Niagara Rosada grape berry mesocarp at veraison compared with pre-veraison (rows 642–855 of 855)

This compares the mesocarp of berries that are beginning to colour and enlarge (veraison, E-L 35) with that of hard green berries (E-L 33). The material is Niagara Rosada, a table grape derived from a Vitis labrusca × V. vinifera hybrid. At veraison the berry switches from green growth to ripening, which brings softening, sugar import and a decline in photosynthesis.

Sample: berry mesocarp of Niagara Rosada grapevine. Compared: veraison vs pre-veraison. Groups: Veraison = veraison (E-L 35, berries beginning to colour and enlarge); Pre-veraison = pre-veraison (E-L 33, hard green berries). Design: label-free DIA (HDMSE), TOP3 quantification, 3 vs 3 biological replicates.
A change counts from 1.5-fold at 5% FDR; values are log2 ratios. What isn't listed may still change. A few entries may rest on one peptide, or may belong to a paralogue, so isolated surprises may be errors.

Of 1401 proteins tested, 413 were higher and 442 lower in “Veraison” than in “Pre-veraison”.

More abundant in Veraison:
Gene	Description	Log2 ratio
VIT_16s0022g02100	Embryo-specific protein ATS3B	+0.9
VIT_17s0000g01780	Mitochondrial pyruvate carrier	+0.9
VIT_01s0011g01160	Haloacid dehalogenase-like hydrolase domain-containing protein 3	+0.9
VIT_07s0005g04600	ADH_zinc_N domain-containing protein	+0.9
VIT_10s0071g01060	Pyruvate kinase	+0.9
VIT_07s0129g00290	Formamidase	+0.9
VIT_14s0030g01980	Aldo_ket_red domain-containing protein	+0.9
VIT_07s0005g00030	Glutathione transferase	+0.9
VIT_04s0044g00250	Cysteine synthase	+0.9
ACO3	1-aminocyclopropane-1-carboxylic acid oxidase 3	+0.9
VIT_06s0004g00500	TOG domain-containing protein	+0.9
VIT_18s0001g00180	Protein kinase domain-containing protein	+0.9
VIT_17s0000g07650	Aldedh domain-containing protein	+0.9
VIT_09s0002g01610	Midasin	+0.9
VIT_03s0038g01930	Peptidyl-prolyl cis-trans isomerase	+0.9
VIT_08s0058g00820	Uncharacterized protein	+0.9
VIT_06s0004g00360	Ribos_L4_asso_C domain-containing protein	+0.9
VIT_09s0002g02400	PRA1 family protein	+0.9
VIT_14s0066g01320	Formate dehydrogenase, mitochondrial	+0.9
VIT_08s0007g07530	NADPH-dependent aldehyde reductase-like protein, chloroplastic	+0.9
VIT_01s0011g06600	Glutamate decarboxylase	+0.9
VIT_14s0006g01660	Pyridoxal kinase	+0.9
VIT_00s0301g00170	PKS_ER domain-containing protein	+0.8
VIT_04s0008g03770	Aspartate aminotransferase	+0.8
VIT_11s0016g00900	Aldehyde dehydrogenase (NAD(+))	+0.8
VIT_06s0080g00400	Ribosomal protein	+0.8
VIT_06s0004g04280	ADF-H domain-containing protein	+0.8
VIT_13s0064g00810	carotenoid 9,10-dioxygenase	+0.8
VIT_18s0001g07710	BEACH domain-containing protein B	+0.8
VIT_03s0063g02420	Ras-related protein Rab7	+0.8
VIT_02s0025g02430	HpcH_HpaI domain-containing protein	+0.8
VIT_06s0004g04800	Triosephosphate isomerase, cytosolic	+0.8
VIT_17s0000g00290	Alpha-mannosidase	+0.8
VIT_00s0227g00110	Glyoxylate/succinic semialdehyde reductase 1	+0.8
VIT_09s0002g04220	Ras-related protein Rab7	+0.8
VIT_04s0079g00610	Usp domain-containing protein	+0.8
VIT_09s0002g06000	Cytochrome c oxidase subunit 5b-2, mitochondrial	+0.8
VIT_00s0203g00200	Usp domain-containing protein	+0.8
VIT_01s0011g06130	Endoplasmic reticulum transmembrane protein	+0.8
VIT_19s0014g01390	Phosphoenolpyruvate carboxylase	+0.8
VIT_05s0062g00220	Protein TIC 22-like, chloroplastic	+0.8
VIT_00s0601g00030	ADP-ribosylation factor-like protein 8a	+0.8
VIT_03s0063g00830	Abhydrolase_3 domain-containing protein	+0.8
VIT_16s0098g01230	Cytochrome b5 heme-binding domain-containing protein	+0.8
VIT_11s0016g05770	Galactinol--sucrose galactosyltransferase	+0.8
VIT_04s0159g00040	Glutathione S-transferase 3, mitochondrial	+0.8
VIT_13s0073g00560	Uncharacterized protein	+0.8
VIT_04s0023g03520	Cold shock domain-containing protein 3	+0.8
VIT_16s0022g01690	PHB domain-containing protein	+0.8
VIT_12s0134g00510	Plastoquinol--plastocyanin reductase	+0.7
VIT_08s0040g03360	ADF-H domain-containing protein	+0.7
VIT_05s0020g04080	Acireductone dioxygenase 2	+0.7
VIT_02s0025g04210	UDP-glucose 4-epimerase	+0.7
VIT_09s0002g05930	DUF642 domain-containing protein	+0.7
VIT_09s0002g04360	CAAD domain-containing protein	+0.7
VIT_13s0019g01090	Triosephosphate isomerase, cytosolic	+0.7
VIT_18s0001g08010	PB1 domain-containing protein	+0.7
VIT_15s0046g02010	Mitogen-activated protein kinase	+0.7
VIT_17s0000g02670	Uncharacterized protein	+0.7
VIT_19s0014g00550	TOM1-like protein 1	+0.7
PR10.2	Pathogenesis-related protein 10	+0.7
VIT_05s0077g00690	Galactokinase	+0.7
VIT_03s0038g01440	PNP_UDP_1 domain-containing protein	+0.7
VIT_06s0004g03140	Isovaleryl-CoA dehydrogenase, mitochondrial	+0.7
VIT_16s0098g01630	Importin N-terminal domain-containing protein	+0.7
VIT_08s0056g00190	Pyruvate kinase	+0.7
VIT_03s0038g04350	AAA domain-containing protein	+0.7
VIT_01s0146g00310	Pyruvate dehydrogenase E1 component subunit beta	+0.7
VIT_03s0063g00810	Abhydrolase_3 domain-containing protein	+0.7
VIT_03s0132g00200	Methylmalonate-semialdehyde dehydrogenase (CoA acylating)	+0.7
VIT_00s0375g00030	Alpha-galactosidase	+0.7
VIT_17s0000g09780	Peptide-methionine (S)-S-oxide reductase	+0.7
VIT_00s1372g00020	GTP-binding protein YPTM2	+0.7
VIT_13s0156g00180	Citrate synthase	+0.7
VIT_18s0001g11270	SERPIN domain-containing protein	+0.7
VIT_12s0059g00890	DLH domain-containing protein	+0.7
VIT_12s0134g00430	Usp domain-containing protein	+0.7
VIT_15s0046g03590	Short-chain dehydrogenase/reductase	+0.7
VIT_01s0010g03790	NTF2 domain-containing protein	+0.7
VIT_08s0040g02470	Inorganic diphosphatase	+0.7
VIT_16s0039g01610	V-type proton ATPase subunit H	+0.7
VIT_14s0171g00090	Uridine kinase	+0.7
VIT_08s0007g03830	Fructose-bisphosphate aldolase	+0.7
VIT_02s0154g00080	Monocopper oxidase-like protein SKU5	+0.6
VIT_19s0015g01720	Fructose-bisphosphate aldolase	+0.6
VIT_10s0003g04180	CSC1-like protein ERD4	+0.6
VIT_07s0129g00170	Mitochondrial outer membrane protein porin 2	+0.6
VIT_06s0004g01160	Formate--tetrahydrofolate ligase	+0.6
VIT_14s0066g02410	Aldedh domain-containing protein	+0.6
VIT_11s0052g01710	Xylose isomerase	+0.6
VIT_08s0007g07240	Importin N-terminal domain-containing protein	+0.6
VIT_03s0088g01170	Proline iminopeptidase	+0.6
VIT_14s0060g01280	H(+)-exporting diphosphatase	+0.6
VIT_16s0013g00620	Peptide-methionine (S)-S-oxide reductase	+0.6
VIT_14s0066g00340	GHMP_kinases_N domain-containing protein	+0.6
VIT_18s0001g12370	Glucose-6-phosphate isomerase	+0.6
VIT_18s0001g01490	GFO_IDH_MocA domain-containing protein	+0.6
VIT_04s0069g00860	Sarcosine oxidase	+0.6

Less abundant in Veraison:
Gene	Protein name	Log2 ratio
VIT_07s0141g00390	Glutathione reductase	-1.0
PURA	Adenylosuccinate synthetase, chloroplastic	-1.0
VIT_18s0122g01320	Catalase	-1.0
GER6	Germin-like protein	-1.0
VIT_03s0063g00070	Polyadenylate-binding protein	-1.0
VIT_06s0009g00260	Serine/threonine-protein phosphatase	-1.0
VIT_14s0171g00430	Prohibitin	-1.0
VIT_09s0002g02150	CAF1C_H4-bd domain-containing protein	-1.0
VIT_04s0023g00760	Biotin carboxyl carrier protein of acetyl-CoA carboxylase	-1.0
VIT_04s0008g03620	ER membrane protein complex subunit 1	-1.0
VIT_10s0003g01610	Ras-related protein RIC2	-1.0
VIT_19s0085g00380	Phosphoglycerate kinase	-1.0
VIT_03s0097g00530	Heat shock 70 kDa protein, mitochondrial	-0.9
VIT_04s0008g00820	K Homology domain-containing protein	-0.9
VIT_13s0147g00220	ACT domain-containing protein	-0.9
VIT_18s0001g07690	Uncharacterized protein	-0.9
VIT_01s0026g02650	K Homology domain-containing protein	-0.9
VIT_05s0077g02300	UDP-glucuronate decarboxylase	-0.9
VIT_06s0080g00880	Nicalin	-0.9
VIT_14s0006g03200	T-complex protein 1 subunit zeta 1	-0.9
VIT_00s0220g00030	Sm protein F	-0.9
VIT_03s0180g00070	Cyclase-like protein 2	-0.9
VIT_09s0002g00610	40S ribosomal protein SA	-0.9
VIT_18s0001g00480	CCT-beta	-0.9
VIT_06s0004g04510	Heat shock cognate 70 kDa protein	-0.9
VIT_00s0179g00300	SAM_MPBQ_MSBQ_MT domain-containing protein	-0.9
VIT_11s0037g00070	Aldedh domain-containing protein	-0.9
atpA	ATP synthase subunit alpha, chloroplastic	-0.9
VIT_19s0085g01150	Isocitrate dehydrogenase	-0.9
VIT_09s0002g02330	Uncharacterized protein	-0.9
VIT_02s0012g01330	Arf-GAP domain-containing protein	-0.9
VIT_11s0016g00830	Methylthioribose-1-phosphate isomerase	-0.9
VIT_12s0035g00240	MORF/ORRM1/DAG-like MORF domain-containing protein	-0.9
VIT_17s0000g08070	Aldedh domain-containing protein	-0.9
VIT_01s0127g00440	ADP-ribosylation factor	-0.9
VIT_00s0260g00060	Peptidylprolyl isomerase	-0.9
VIT_03s0097g00590	Mitochondrial import receptor subunit TOM40-1	-0.9
VIT_16s0098g00830	NAC-A/B domain-containing protein	-0.9
VIT_07s0005g02230	S-adenosylmethionine synthase	-0.9
VIT_14s0108g00510	NAP1-related protein 2	-0.9
VIT_12s0035g01740	Dynamin GTPase	-0.9
VIT_08s0040g01480	Cell division cycle protein 48-like	-0.8
VIT_11s0052g01030	Mitochondrial outer membrane protein porin 6	-0.8
VIT_08s0007g07220	Ribosomal_S7 domain-containing protein	-0.8
VIT_16s0050g00870	C2 domain-containing protein	-0.8
VIT_19s0085g00730	Prohibitin	-0.8
VIT_13s0019g00930	Heat shock cognate 70 kDa protein	-0.8
VIT_10s0116g01540	Aminomethyltransferase	-0.8
VIT_05s0051g00720	acetyl-CoA C-acyltransferase	-0.8
VIT_02s0025g00280	HATPase_c domain-containing protein	-0.8
VIT_06s0004g05230	NAD(P)-bd_dom domain-containing protein	-0.8
VIT_03s0038g02090	PLCXc domain-containing protein	-0.8
VIT_02s0033g00420	40S ribosomal protein S28	-0.8
VIT_10s0003g03180	Phospho-N-acetylmuramoyl-pentapeptide-transferase-like	-0.8
VIT_17s0000g08890	Cell division cycle protein 48-like	-0.8
VIT_11s0037g00340	Homoserine kinase	-0.8
THI1-1	Thiamine thiazole synthase 1, chloroplastic	-0.8
VIT_05s0020g03180	Photosystem I reaction center subunit II, chloroplastic	-0.8
VIT_08s0007g02760	M20_dimer domain-containing protein	-0.8
VIT_05s0094g00750	Stearoyl-[acyl-carrier-protein] 9-desaturase, chloroplastic	-0.8
VIT_07s0104g00600	Elongation factor Tu	-0.8
VIT_07s0141g00770	Ras-related protein RABA5e	-0.8
atpE	ATP synthase epsilon chain, chloroplastic	-0.8
VIT_13s0019g00530	40S ribosomal protein S15a	-0.8
VIT_12s0035g01160	Leucine--tRNA ligase	-0.8
VIT_13s0019g03860	ATP synthase subunit d, mitochondrial	-0.8
VIT_11s0016g01340	Stress-response A/B barrel domain-containing protein	-0.8
VIT_16s0022g00680	Monocopper oxidase-like protein SKS1	-0.8
VIT_05s0051g00340	Chaperonin CPN60-2, mitochondrial	-0.8
VIT_14s0030g01670	PCI domain-containing protein	-0.8
VIT_08s0040g01870	60S ribosomal protein L12	-0.7
VIT_19s0014g02890	Thioredoxin domain-containing protein	-0.7
VIT_10s0042g00800	26S proteasome non-ATPase regulatory subunit 1 homolog	-0.7
VIT_04s0079g00530	Isocitrate dehydrogenase	-0.7
VIT_01s0150g00160	Cytochrome b-c1 complex subunit Rieske, mitochondrial	-0.7
VIT_11s0016g03440	Lactoylglutathione lyase	-0.7
VIT_07s0005g00880	Fumarate hydratase	-0.7
VIT_15s0021g02230	T-complex protein 1 subunit alpha	-0.7
VIT_06s0004g05870	Tubulin beta chain	-0.7
VIT_10s0003g01640	NAD(P)-binding domain-containing protein	-0.7
VIT_08s0007g01630	Tubulin beta chain	-0.7
VIT_18s0164g00030	ATP synthase delta chain, chloroplastic	-0.7
VIT_17s0000g09230	Plant intracellular Ras-group-related LRR protein 9	-0.7
VIT_11s0052g00030	K Homology domain-containing protein	-0.7
VIT_12s0059g01560	Protein disulfide-isomerase	-0.7
VIT_12s0028g02220	UBC core domain-containing protein	-0.7
VIT_09s0002g01710	Coatomer subunit zeta	-0.7
atpB	ATP synthase subunit beta, chloroplastic	-0.7
VIT_07s0005g02410	Peptidyl-prolyl cis-trans isomerase	-0.7
VIT_06s0004g06860	Clathrin heavy chain	-0.7
VIT_13s0019g00520	Ras-related protein RABE1c	-0.7
psbB	Photosystem II CP47 reaction center protein	-0.7
VIT_14s0108g01560	Alpha-1,4 glucan phosphorylase	-0.7
VIT_05s0077g01540	Bet_v_1 domain-containing protein	-0.6
VIT_08s0007g03620	60S acidic ribosomal protein P2B	-0.6
VIT_05s0094g00740	Acyl-[acyl-carrier-protein] desaturase	-0.6
VIT_15s0048g02350	PHB domain-containing protein	-0.6
VIT_08s0056g01150	NADH-cytochrome b5 reductase	-0.6
VIT_02s0025g00310	S10_plectin domain-containing protein	-0.6
VIT_18s0001g10170	Polyadenylate-binding protein	-0.6
VIT_19s0014g01460	UBC core domain-containing protein	-0.6
VIT_06s0004g03240	Elongation factor 1-alpha	-0.6
VIT_04s0023g00410	PSI subunit V	-0.6
VIT_15s0021g00570	Acyl carrier protein	-0.6
VIT_07s0005g04970	NADH dehydrogenase [ubiquinone] 1 alpha subcomplex subunit 13	-0.6
VIT_13s0019g02360	Delta-1-pyrroline-5-carboxylate synthase	-0.6
VIT_16s0050g01510	Protein SGT1-like B	-0.6
VIT_06s0009g02410	EF1_GNE domain-containing protein	-0.6
VIT_08s0040g02490	Ras-related protein RABE1c	-0.6
VIT_08s0007g08690	HP domain-containing protein	-0.6
VIT_13s0067g00270	60S acidic ribosomal protein P0	-0.6
VIT_01s0011g06630	Eukaryotic translation initiation factor 3 subunit I	-0.6
VIT_15s0048g01390	Abhydrolase_3 domain-containing protein	-0.6
VIT_14s0068g02030	Mitochondrial import receptor subunit TOM20	-0.6
VIT_00s0868g00020	Histone H2A	-0.6
VIT_09s0002g06100	MPN domain-containing protein	-0.6